## MSMEG_0913 Methoxy mycolic acid synthase 1, Mycolicibacterium smegmatis

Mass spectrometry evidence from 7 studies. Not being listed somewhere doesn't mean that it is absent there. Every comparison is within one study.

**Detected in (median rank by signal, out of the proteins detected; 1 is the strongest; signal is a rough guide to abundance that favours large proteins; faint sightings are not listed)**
cultured cells | no. 340 of 3100 (6 studies, 76 to 740)

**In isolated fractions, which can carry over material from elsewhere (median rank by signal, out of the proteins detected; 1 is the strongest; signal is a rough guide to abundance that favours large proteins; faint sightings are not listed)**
cultured cells, soluble fraction | no. 45 of 1600 (1 study)
cultured cells, ribosomes | no. 190 of 3100 (1 study)

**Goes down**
ΔaltRP deletion vs ΔaltRP complemented with the altRP operon, zinc-limited — cell lysates of Mycolicibacterium smegmatis mc2155 cultured in Sauton's medium without zinc supplementation — 2.4-fold (n=5)